# GOLPH3 Golgi phosphoprotein 3, Chlorocebus sabaeus

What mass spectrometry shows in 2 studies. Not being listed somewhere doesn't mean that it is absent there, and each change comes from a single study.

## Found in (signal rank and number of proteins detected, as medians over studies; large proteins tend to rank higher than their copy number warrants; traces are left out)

  COS-7 cells; rank 2100 of 7900 (1 study)
  Vero E6 cells; rank 1900 of 4000 (1 study)
  Vero E6 cells (Chlorocebus sabaeus with Severe acute respiratory syndrome coronavirus 2); rank 2400 of 4300 (1 study)